Title: Caenorhabditis elegans CELE_F02E9.1 Vacuolar ATPase assembly protein VMA22

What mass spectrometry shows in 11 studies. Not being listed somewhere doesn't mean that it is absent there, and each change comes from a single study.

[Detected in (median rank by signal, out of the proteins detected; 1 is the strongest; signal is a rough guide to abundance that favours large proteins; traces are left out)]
young adult  no. 2200 of 4900 (1 study)
whole organism  no. 2200 of 4500 (3 studies, 2100 to 2400)
whole animal  no. 2500 of 5500 (2 studies, 2400 to 2700)
whole body  no. 2600 of 5100 (3 studies, 2500 to 3000)

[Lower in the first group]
day 15 vs day 1 of adulthood, wild type — whole adult C. elegans worms — 3.4-fold (n=4)
adult day 12 vs adult day 2, both control RNAi — whole adult Caenorhabditis elegans worms fed E. coli HT115 — 1.7-fold (n=5)

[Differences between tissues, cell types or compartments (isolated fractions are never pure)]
gonad vs intestine, tissue pooled from five worms — Caenorhabditis elegans — 6.6-fold lower (n=4)